**Whole-cell proteome of human fibroblasts 2 hours after Sendai virus infection versus uninfected cells**

Cultured human fibroblasts were infected with Sendai virus, a respirovirus that strongly activates RIG-I/MAVS antiviral signalling, and compared with uninfected cells after 2 hours. At this early point, host gene expression in response to the virus has had little time to develop.

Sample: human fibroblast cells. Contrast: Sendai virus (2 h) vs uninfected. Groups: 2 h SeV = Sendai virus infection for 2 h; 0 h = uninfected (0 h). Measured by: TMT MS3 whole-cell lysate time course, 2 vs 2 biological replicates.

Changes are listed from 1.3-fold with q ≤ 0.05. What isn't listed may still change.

Of 7331 proteins tested, 5 were higher and none lower in “2 h SeV” than in “0 h”.

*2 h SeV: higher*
- F – Fusion glycoprotein F0 — 6.5-fold, q=7e-06
- HN – Hemagglutinin-neuraminidase — 5.8-fold, q=7e-06
- M – Matrix protein — 3.8-fold, q=2e-05
- N – Nucleoprotein — 3.6-fold, q=2e-05
- P/V/C – Phosphoprotein — 1.8-fold, q=0.002

The proteins that pass the test as higher are all Sendai virus proteins (F, HN, M, N and P/V/C). At 2 hours these may partly come from the virus inoculum itself rather than from newly made viral protein.